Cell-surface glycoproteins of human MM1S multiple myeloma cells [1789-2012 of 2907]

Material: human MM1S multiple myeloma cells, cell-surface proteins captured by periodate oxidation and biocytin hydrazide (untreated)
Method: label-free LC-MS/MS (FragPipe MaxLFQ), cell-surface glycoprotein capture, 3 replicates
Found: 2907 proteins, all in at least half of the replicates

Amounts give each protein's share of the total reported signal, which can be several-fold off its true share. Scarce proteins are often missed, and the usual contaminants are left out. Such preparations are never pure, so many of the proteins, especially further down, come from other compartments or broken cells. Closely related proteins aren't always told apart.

Rank	Gene name	Accession	Protein name	Share (ppm)	Detected in	Known location
1789	PPIG	Q13427	Peptidyl-prolyl cis-trans isomerase G	100	3/3	nucleus
1790	SLIRP	Q9GZT3	SRA stem-loop-interacting RNA-binding protein, mitochondrial	100	3/3	mitochondrion and nucleus
1791	HPF1	Q9NWY4	Histone PARylation factor 1	99	3/3	chromosome and nucleus
1792	PDIA5	Q14554	Protein disulfide-isomerase A5	99	3/3	endoplasmic reticulum
1793	WDR12	Q9GZL7	Ribosome biogenesis protein WDR12	99	3/3	nucleus and nucleolus
1794	PSMA6	P60900	Proteasome subunit alpha type-6	99	3/3	cytoplasm and nucleus
1795	NUP153	P49790	Nuclear pore complex protein Nup153	99	3/3	nucleus and nuclear pore complex
1796	NUP88	Q99567	Nuclear pore complex protein Nup88	99	3/3	nucleus and nuclear pore complex
1797	C1GALT1	Q9NS00	Glycoprotein-N-acetylgalactosamine 3-beta-galactosyltransferase 1	99	3/3	membrane
1798	PI4KA	P42356	Phosphatidylinositol 4-kinase alpha	99	3/3	cytoplasm and cell membrane
1799	UBE2L3	P68036	Ubiquitin-conjugating enzyme E2 L3	99	3/3	nucleus and cytoplasm
1800	WDR18	Q9BV38	WD repeat-containing protein 18	99	3/3	nucleus and nucleolus
1801	MAP4K1	Q92918	Mitogen-activated protein kinase kinase kinase kinase 1	99	3/3	
1802	CSNK2B	P67870	Casein kinase II subunit beta	99	3/3	nucleus
1803	RANGAP1	P46060	Ran GTPase-activating protein 1	99	3/3	cytoplasm and nucleus
1804	SEPTIN6	Q14141	Septin-6	98	3/3	cytoplasm and cytoskeleton
1805	OSBPL11	Q9BXB4	Oxysterol-binding protein-related protein 11	98	3/3	late endosome membrane and Golgi
1806	PPID	Q08752	Peptidyl-prolyl cis-trans isomerase D	98	3/3	cytoplasm and nucleus
1807	RCC1	P18754	Regulator of chromosome condensation	98	3/3	nucleus and chromosome
1808	PDCD6	O75340	Programmed cell death protein 6	98	2/3	endoplasmic reticulum and cytoplasmic vesicle
1809	SHPK	Q9UHJ6	Sedoheptulokinase	98	3/3	cytoplasm
1810	RNPEP	Q9H4A4	Aminopeptidase B	98	3/3	secreted
1811	AP2M1	Q96CW1	AP-2 complex subunit mu	98	3/3	cell membrane and membrane
1812	NKRF	O15226	NF-kappa-B-repressing factor	98	3/3	nucleus and nucleolus
1813	HSPA14	Q0VDF9	Heat shock 70 kDa protein 14	98	3/3	cytoplasm and cytosol
1814	NDUFV2	P19404	NADH dehydrogenase [ubiquinone] flavoprotein 2, mitochondrial	98	3/3	mitochondrion
1815	TMED2	Q15363	Transmembrane emp24 domain-containing protein 2	97	3/3	cytoplasmic vesicle membrane and cytoplasmic vesicle
1816	ALDH9A1	P49189	4-trimethylaminobutyraldehyde dehydrogenase	97	3/3	cytoplasm and cytosol
1817	TRABD	Q9H4I3	TraB domain-containing protein	97	3/3	
1818	WFS1	O76024	Wolframin	97	3/3	endoplasmic reticulum and cytoplasmic vesicle
1819	MRPS35	P82673	Small ribosomal subunit protein mS35	97	3/3	mitochondrion
1820	BCKDHA	P12694	2-oxoisovalerate dehydrogenase subunit alpha, mitochondrial	97	3/3	mitochondrion
1821	P2RX5	Q93086	P2X purinoceptor 5	97	3/3	cell membrane
1822	PEX11B	O96011	Peroxisomal membrane protein 11B	97	3/3	peroxisome
1823	ABCD3	P28288	ATP-binding cassette sub-family D member 3	97	3/3	peroxisome
1824	POLD1	P28340	DNA polymerase delta catalytic subunit	97	3/3	nucleus
1825	AHCTF1	Q8WYP5	Protein ELYS	97	3/3	cytoplasm and nucleus
1826	SEPTIN11	Q9NVA2	Septin-11	97	3/3	cytoplasm and cytoskeleton
1827	GALE	Q14376	UDP-glucose 4-epimerase	97	3/3	
1828	SLC35E1	Q96K37	Solute carrier family 35 member E1	97	3/3	membrane
1829	KIF21A	Q7Z4S6	Kinesin-like protein KIF21A	96	2/3	cytoplasm and cytoskeleton
1830	LETM1	O95202	Mitochondrial proton/calcium exchanger protein	96	3/3	mitochondrion
1831	GALNT3	Q14435	Polypeptide N-acetylgalactosaminyltransferase 3	96	3/3	Golgi
1832	NAPA	P54920	Alpha-soluble NSF attachment protein	96	3/3	cell membrane
1833	NCAPH	Q15003	Condensin complex subunit 2	96	3/3	nucleus and cytoplasm
1834	ARHGAP18	Q8N392	Rho GTPase-activating protein 18	96	3/3	cytoplasm
1835	PSMA1	P25786	Proteasome subunit alpha type-1	96	3/3	cytoplasm and nucleus
1836	PRPSAP1	Q14558	Phosphoribosyl pyrophosphate synthase-associated protein 1	96	3/3	
1837	COQ8A	Q8NI60	Atypical kinase COQ8A, mitochondrial	96	3/3	mitochondrion
1838	PBRM1	Q86U86	Protein polybromo-1	96	3/3	nucleus
1839	SCO1	O75880	Protein SCO1 homolog, mitochondrial	96	3/3	mitochondrion
1840	TBCE	Q15813	Tubulin-specific chaperone E	96	3/3	cytoplasm and cytoskeleton
1841	RECK	O95980	Reversion-inducing cysteine-rich protein with Kazal motifs	95	3/3	cell membrane
1842	COLGALT1	Q8NBJ5	Procollagen galactosyltransferase 1	95	3/3	endoplasmic reticulum
1843	SGCE	O43556	Epsilon-sarcoglycan	95	3/3	cell membrane and sarcolemma
1844	PPP2CB	P62714	Serine/threonine-protein phosphatase 2A catalytic subunit beta isoform	95	3/3	cytoplasm and nucleus
1845	DIS3	Q9Y2L1	Exosome complex exonuclease RRP44	95	3/3	cytoplasm and nucleus
1846	GBA1	P04062	Lysosomal acid glucosylceramidase	95	3/3	lysosome
1847	MAN2B1	O00754	Lysosomal alpha-mannosidase	95	3/3	lysosome
1848	EIF3H	O15372	Eukaryotic translation initiation factor 3 subunit H	95	3/3	cytoplasm
1849	SF3A1	Q15459	Splicing factor 3A subunit 1	95	3/3	nucleus
1850	BID	P55957	BH3-interacting domain death agonist	95	3/3	cytoplasm and mitochondrion
1851	CNOT7	Q9UIV1	CCR4-NOT transcription complex subunit 7	95	3/3	nucleus and cytoplasm
1852	MAGOHB	Q96A72	Protein mago nashi homolog 2	95	3/3	nucleus
1853	UBE4A	Q14139	Ubiquitin conjugation factor E4 A	95	3/3	cytoplasm
1854	DBI	P07108	Acyl-CoA-binding protein	95	3/3	endoplasmic reticulum and Golgi
1855	MTCH1	Q9NZJ7	Mitochondrial carrier homolog 1	95	3/3	mitochondrion
1856	UTP11	Q9Y3A2	Probable U3 small nucleolar RNA-associated protein 11	94	3/3	nucleus and nucleolus
1857	BOP1	Q14137	Ribosome biogenesis protein BOP1	94	3/3	nucleus and nucleolus
1858	LAMTOR1	Q6IAA8	Ragulator complex protein LAMTOR1	94	3/3	lysosome and late endosome membrane
1859	ARMC6	Q6NXE6	Armadillo repeat-containing protein 6	94	3/3	
1860	EFR3A	Q14156	Protein EFR3 homolog A	94	3/3	cell membrane and cytoplasm
1861	GNL1	P36915	Guanine nucleotide-binding protein-like 1	94	3/3	
1862	CISD2	Q8N5K1	CDGSH iron-sulfur domain-containing protein 2	94	3/3	endoplasmic reticulum and mitochondrion
1863	NUDT21	O43809	Cleavage and polyadenylation specificity factor subunit 5	94	3/3	nucleus and cytoplasm
1864	ERLEC1	Q96DZ1	Endoplasmic reticulum lectin 1	94	3/3	endoplasmic reticulum
1865	COPS2	P61201	COP9 signalosome complex subunit 2	94	3/3	cytoplasm and nucleus
1866	NIP7	Q9Y221	60S ribosome subunit biogenesis protein NIP7 homolog	94	3/3	nucleus and nucleolus
1867	MRPL1	Q9BYD6	Large ribosomal subunit protein uL1m	94	3/3	mitochondrion
1868	FECH	P22830	Ferrochelatase, mitochondrial	94	3/3	mitochondrion
1869	VMP1	Q96GC9	Vacuole membrane protein 1	94	3/3	endoplasmic reticulum and cell membrane
1870	NOP10	Q9NPE3	H/ACA ribonucleoprotein complex subunit 3	93	2/3	nucleus and nucleolus
1871	ABCB10	Q9NRK6	ATP-binding cassette sub-family B member 10, mitochondrial	93	3/3	mitochondrion
1872	CPNE3	O75131	Copine-3	93	3/3	nucleus and cytoplasm
1873	PUS1	Q9Y606	Pseudouridylate synthase 1 homolog	93	3/3	mitochondrion and nucleus
1874	MARCKS	P29966	Myristoylated alanine-rich C-kinase substrate	93	3/3	cell membrane and cytoplasm
1875	NDC1	Q9BTX1	Nucleoporin NDC1	93	3/3	nucleus and nuclear pore complex
1876	IDH1	O75874	Isocitrate dehydrogenase [NADP] cytoplasmic	93	3/3	cytoplasm and cytosol
1877	CAMK2D	Q13557	Calcium/calmodulin-dependent protein kinase type II subunit delta	93	3/3	cell membrane and sarcolemma
1878	MPI	P34949	Mannose-6-phosphate isomerase	93	3/3	cytoplasm
1879	RNPS1	Q15287	RNA-binding protein with serine-rich domain 1	93	3/3	nucleus and cytoplasm
1880	LRRC40	Q9H9A6	Leucine-rich repeat-containing protein 40	93	3/3	
1881	XPC	Q01831	DNA repair protein complementing XP-C cells	93	3/3	nucleus and chromosome
1882	RPP30	P78346	Ribonuclease P protein subunit p30	93	3/3	nucleus and nucleolus
1883	ESD	P10768	S-formylglutathione hydrolase	93	3/3	cytoplasm and cytoplasmic vesicle
1884	BYSL	Q13895	Bystin	93	3/3	cytoplasm and nucleus
1885	STK17B	O94768	Serine/threonine-protein kinase 17B	93	3/3	nucleus and cell membrane
1886	UPF2	Q9HAU5	Regulator of nonsense transcripts 2	92	3/3	cytoplasm and perinuclear region
1887	MRPL18	Q9H0U6	Large ribosomal subunit protein uL18m	92	3/3	mitochondrion
1888	WARS1	P23381	Tryptophan--tRNA ligase, cytoplasmic	92	3/3	cytoplasm
1889	EIF4B	P23588	Eukaryotic translation initiation factor 4B	92	3/3	
1890	SEMA4B	Q9NPR2	Semaphorin-4B	92	3/3	membrane
1891	ABCB8	Q9NUT2	Mitochondrial potassium channel ATP-binding subunit	92	3/3	mitochondrion
1892	LYPLA1	O75608	Acyl-protein thioesterase 1	92	3/3	cytoplasm and cell membrane
1893	UGT2B17	O75795	UDP-glucuronosyltransferase 2B17	92	3/3	endoplasmic reticulum
1894	ATAD2	Q6PL18	ATPase family AAA domain-containing protein 2	92	3/3	nucleus
1895	SLC5A3	P53794	Sodium/myo-inositol cotransporter	92	3/3	apical cell membrane and basolateral cell membrane
1896	TEX264	Q9Y6I9	Testis-expressed protein 264	92	3/3	endoplasmic reticulum and cytoplasmic vesicle
1897	H3-3A	P84243	Histone H3.3	92	3/3	nucleus and chromosome
1898	CDK11B	P21127	Cyclin-dependent kinase 11B	92	3/3	cytoplasm and nucleus
1899	MAPRE1	Q15691	Microtubule-associated protein RP/EB family member 1	92	3/3	cytoplasm and cytoskeleton
1900	GALNT6	Q8NCL4	Polypeptide N-acetylgalactosaminyltransferase 6	92	3/3	Golgi
1901	CMSS1	Q9BQ75	Protein CMSS1	92	3/3	
1902	DDRGK1	Q96HY6	DDRGK domain-containing protein 1	92	3/3	endoplasmic reticulum
1903	ATPAF2	Q8N5M1	ATP synthase mitochondrial F1 complex assembly factor 2	91	3/3	mitochondrion
1904	CANT1	Q8WVQ1	Soluble calcium-activated nucleotidase 1	91	3/3	endoplasmic reticulum and Golgi
1905	CUL1	Q13616	Cullin-1	91	3/3	
1906	MYO5A	Q9Y4I1	Unconventional myosin-Va	91	3/3	
1907	MAD2L1	Q13257	Mitotic spindle assembly checkpoint protein MAD2A	91	3/3	nucleus and chromosome
1908	TRIM47	Q96LD4	E3 ubiquitin-protein ligase TRIM47	91	3/3	cytoplasm and nucleus
1909	PFAS	O15067	Phosphoribosylformylglycinamidine synthase	91	3/3	cytoplasm
1910	LSR	Q86X29	Lipolysis-stimulated lipoprotein receptor	91	3/3	cell membrane and cell junction
1911	GTPBP10	A4D1E9	GTP-binding protein 10	91	3/3	nucleus and nucleolus
1912	MFAP3	P55082	Microfibril-associated glycoprotein 3	91	2/3	cell membrane
1913	RIOK2	Q9BVS4	Serine/threonine-protein kinase RIO2	91	3/3	cytoplasm
1914	CYP51A1	Q16850	Lanosterol 14-alpha demethylase	91	3/3	endoplasmic reticulum and microsome membrane
1915	DENND1B	Q6P3S1	DENN domain-containing protein 1B	91	3/3	cytoplasm and cytosol
1916	UBTF	P17480	Nucleolar transcription factor 1	90	3/3	nucleus and nucleolus
1917	AAAS	Q9NRG9	Aladin	90	3/3	nucleus and nuclear pore complex
1918	SENP3	Q9H4L4	Sentrin-specific protease 3	90	3/3	nucleus and nucleolus
1919	ATAD1	Q8NBU5	Outer mitochondrial transmembrane helix translocase	90	3/3	mitochondrion and peroxisome
1920	ATXN2L	Q8WWM7	Ataxin-2-like protein	90	3/3	membrane and cytoplasm
1921	TMEM237	Q96Q45	Transmembrane protein 237	90	3/3	membrane and cell projection
1922	BLVRB	P30043	Flavin reductase (NADPH)	90	3/3	cytoplasm
1923	MARK2	Q7KZI7	Serine/threonine-protein kinase MARK2	90	3/3	cell membrane and cytoplasm
1924	HSDL2	Q6YN16	Hydroxysteroid dehydrogenase-like protein 2	90	3/3	peroxisome and mitochondrion
1925	LEMD3	Q9Y2U8	Inner nuclear membrane protein Man1	90	3/3	nucleus
1926	PELO	Q9BRX2	Protein pelota homolog	90	3/3	cytoplasm
1927	NASP	P49321	Nuclear autoantigenic sperm protein	90	3/3	cytoplasm and nucleus
1928	DNAJC11	Q9NVH1	DnaJ homolog subfamily C member 11	90	3/3	mitochondrion
1929	BCLAF1	Q9NYF8	Bcl-2-associated transcription factor 1	90	3/3	cytoplasm and nucleus
1930	BTAF1	O14981	TATA-binding protein-associated factor 172	90	3/3	nucleus
1931	DDB1	Q16531	DNA damage-binding protein 1	90	3/3	cytoplasm and nucleus
1932	AACS	Q86V21	Acetoacetyl-CoA synthetase	90	3/3	cytoplasm and cytosol
1933	KPNA1	P52294	Importin subunit alpha-5	90	3/3	cytoplasm and nucleus
1934	BROX	Q5VW32	BRO1 domain-containing protein BROX	90	3/3	nucleus
1935	RPL30	P62888	Large ribosomal subunit protein eL30	90	3/3	cytoplasm
1936	GCDH	Q92947	Glutaryl-CoA dehydrogenase, mitochondrial	90	3/3	mitochondrion
1937	ASPH	Q12797	Aspartyl/asparaginyl beta-hydroxylase	90	3/3	endoplasmic reticulum and sarcoplasmic reticulum membrane
1938	CASP3	P42574	Caspase-3	89	3/3	cytoplasm
1939	MON2	Q7Z3U7	Protein MON2 homolog	89	3/3	early endosome membrane
1940	CRKL	P46109	Crk-like protein	89	3/3	
1941	LSM8	O95777	U6 snRNA-associated Sm-like protein LSm8	89	3/3	nucleus
1942	SSR2	P43308	Translocon-associated protein subunit beta	89	3/3	endoplasmic reticulum
1943	IL16	Q14005	Pro-interleukin-16	89	3/3	secreted and cytoplasm
1944	FER	P16591	Tyrosine-protein kinase Fer	89	3/3	cytoplasm and cytoskeleton
1945	AK3	Q9UIJ7	GTP:AMP phosphotransferase AK3, mitochondrial	89	3/3	mitochondrion
1946	RRP8	O43159	Ribosomal RNA-processing protein 8	89	3/3	nucleus and nucleolus
1947	COPS3	Q9UNS2	COP9 signalosome complex subunit 3	89	3/3	cytoplasm and nucleus
1948	TGOLN2	O43493	Trans-Golgi network integral membrane protein 2	89	2/3	cell membrane and Golgi
1949	ILK	Q13418	Scaffold protein ILK	89	3/3	cell junction and focal adhesion
1950	TFB2M	Q9H5Q4	Dimethyladenosine transferase 2, mitochondrial	89	3/3	mitochondrion
1951	DDX41	Q9UJV9	Probable ATP-dependent RNA helicase DDX41	89	3/3	nucleus and cytoplasm
1952	BCR	P11274	Breakpoint cluster region protein	89	3/3	postsynaptic density and cell projection
1953	AGPS	O00116	Alkyldihydroxyacetonephosphate synthase, peroxisomal	89	3/3	peroxisome
1954	NEDD8	Q15843	Ubiquitin-like protein NEDD8	89	2/3	nucleus
1955	AP1B1	Q10567	AP-1 complex subunit beta-1	89	3/3	Golgi and cytoplasmic vesicle
1956	PABPC1	P11940	Polyadenylate-binding protein 1	89	3/3	cytoplasm and stress granule
1957	PCYT1A	P49585	Choline-phosphate cytidylyltransferase A	89	3/3	cytoplasm and cytosol
1958	XRN1	Q8IZH2	5'-3' exoribonuclease 1	89	3/3	cytoplasm
1959	MRPL27	Q9P0M9	Large ribosomal subunit protein bL27m	89	3/3	mitochondrion
1960	NTPCR	Q9BSD7	Cancer-related nucleoside-triphosphatase	89	3/3	
1961	VRK1	Q99986	Serine/threonine-protein kinase VRK1	88	3/3	nucleus and cytoplasm
1962	UBXN4	Q92575	UBX domain-containing protein 4	88	2/3	endoplasmic reticulum and nucleus
1963	SULT1A3	P0DMM9	Sulfotransferase 1A3	88	3/3	cytoplasm
1964	NUP85	Q9BW27	Nuclear pore complex protein Nup85	88	3/3	nucleus and nuclear pore complex
1965	RASSF2	P50749	Ras association domain-containing protein 2	88	3/3	nucleus and cytoplasm
1966	EPS15	P42566	Epidermal growth factor receptor substrate 15	88	3/3	cytoplasm and cell membrane
1967	SEPTIN2	Q15019	Septin-2	88	3/3	cytoplasm and cytoskeleton
1968	CARMIL1	Q5VZK9	F-actin-uncapping protein LRRC16A	88	3/3	cytoplasm and cytoskeleton
1969	IMP3	Q9NV31	U3 small nucleolar ribonucleoprotein protein IMP3	88	3/3	nucleus and nucleolus
1970	ZC3HC1	Q86WB0	Zinc finger C3HC-type protein 1	88	2/3	nucleus
1971	SAMD9	Q5K651	Sterile alpha motif domain-containing protein 9	88	3/3	cytoplasm
1972	SEC16A	O15027	Protein transport protein Sec16A	88	3/3	endoplasmic reticulum and Golgi
1973	MRPS16	Q9Y3D3	Small ribosomal subunit protein bS16m	88	2/3	mitochondrion
1974	DNAJC7	Q99615	DnaJ homolog subfamily C member 7	87	3/3	cytoplasm and nucleus
1975	BLVRA	P53004	Biliverdin reductase A	87	3/3	cytoplasm and cytosol
1976	GOLPH3	Q9H4A6	Golgi phosphoprotein 3	87	3/3	Golgi and mitochondrion
1977	HSDL1	Q3SXM5	Inactive hydroxysteroid dehydrogenase-like protein 1	87	3/3	mitochondrion
1978	ARPC1B	O15143	Actin-related protein 2/3 complex subunit 1B	87	3/3	cytoplasm and cytoskeleton
1979	KIF11	P52732	Kinesin-like protein KIF11	87	3/3	cytoplasm and cytoskeleton
1980	HINT1	P49773	Adenosine 5'-monophosphoramidase HINT1	87	3/3	cytoplasm and nucleus
1981	PSMB1	P20618	Proteasome subunit beta type-1	87	3/3	cytoplasm and nucleus
1982	DCXR	Q7Z4W1	L-xylulose reductase	87	3/3	membrane
1983	STK38L	Q9Y2H1	Serine/threonine-protein kinase 38-like	87	3/3	cytoplasm and cytoskeleton
1984	IARS2	Q9NSE4	Isoleucine--tRNA ligase, mitochondrial	87	3/3	mitochondrion
1985	SESN1	Q9Y6P5	Sestrin-1	87	3/3	nucleus and cytoplasm
1986	RNMT	O43148	mRNA cap guanine-N(7) methyltransferase	87	3/3	nucleus
1987	ITGAL	P20701	Integrin alpha-L	87	3/3	cell membrane
1988	HEATR5B	Q9P2D3	HEAT repeat-containing protein 5B	87	3/3	cytoplasm and perinuclear region
1989	POLRMT	O00411	DNA-directed RNA polymerase, mitochondrial	87	3/3	mitochondrion
1990	CHERP	Q8IWX8	Calcium homeostasis endoplasmic reticulum protein	87	3/3	cytoplasm and perinuclear region
1991	POLD3	Q15054	DNA polymerase delta subunit 3	87	3/3	cytoplasm and nucleus
1992	KCNA3	P22001	Potassium voltage-gated channel subfamily A member 3	86	3/3	cell membrane and cytoplasm
1993	LARP4B	Q92615	La-related protein 4B	86	3/3	cytoplasm and cytosol
1994	MRPL50	Q8N5N7	Large ribosomal subunit protein mL50	86	3/3	mitochondrion
1995	BOLA2	Q9H3K6	BolA-like protein 2	86	3/3	cytoplasm and nucleus
1996	IDH3A	P50213	Isocitrate dehydrogenase [NAD] subunit alpha, mitochondrial	86	3/3	mitochondrion
1997	NOC4L	Q9BVI4	Nucleolar complex protein 4 homolog	86	3/3	nucleus and nucleolus
1998	BMS1	Q14692	Ribosome biogenesis protein BMS1 homolog	86	3/3	nucleus and nucleolus
1999	ANKHD1	Q8IWZ3	Ankyrin repeat and KH domain-containing protein 1	86	3/3	cytoplasm
2000	UTP4	Q969X6	U3 small nucleolar RNA-associated protein 4 homolog	86	3/3	nucleus and nucleolus
2001	POMGNT2	Q8NAT1	Protein O-linked-mannose beta-1,4-N-acetylglucosaminyltransferase 2	86	3/3	endoplasmic reticulum
2002	ERBIN	Q96RT1	Erbin	86	3/3	cell junction and hemidesmosome
2003	MTREX	P42285	Exosome RNA helicase MTR4	86	3/3	nucleus and nucleoplasm
2004	KDM2A	Q9Y2K7	Lysine-specific demethylase 2A	86	3/3	nucleus and nucleoplasm
2005	TXNDC15	Q96J42	Thioredoxin domain-containing protein 15	86	3/3	cell projection and cilium membrane
2006	OAS2	P29728	2'-5'-oligoadenylate synthase 2	86	3/3	cytoplasm and perinuclear region
2007	YIF1A	O95070	Protein YIF1A	85	3/3	endoplasmic reticulum and Golgi
2008	DDX10	Q13206	Probable ATP-dependent RNA helicase DDX10	85	3/3	cytoplasm and nucleus
2009	BTF3	P20290	Transcription factor BTF3	85	3/3	cytoplasm and nucleus
2010	CAT	P04040	Catalase	85	3/3	peroxisome
2011	ACADVL	P49748	Very long-chain specific acyl-CoA dehydrogenase, mitochondrial	85	3/3	mitochondrion
2012	FHL1	Q13642	Four and a half LIM domains protein 1	85	2/3	cytoplasm and nucleus